# Acinetobacter baumannii fahA Fumarylacetoacetase [D0CFD2]

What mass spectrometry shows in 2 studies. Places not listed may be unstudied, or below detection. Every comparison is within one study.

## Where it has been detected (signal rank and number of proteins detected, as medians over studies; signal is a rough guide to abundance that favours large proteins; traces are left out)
  cultured cells: #720 of 2000 (2 studies, 330 to 1100)

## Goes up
  xanthocillin X-resistant mutants vs wild type, in Acinetobacter baumannii ATCC 19606 cells: 2.7× (n=4)

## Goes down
  xanthocillin X vs DMSO, in Acinetobacter baumannii ATCC 19606 cells: 1.9× (n=4)
  surA skp degP triple knockout vs wild type, in whole-cell lysates of Acinetobacter baumannii AB5075 grown in LB: 2.6× (n=3)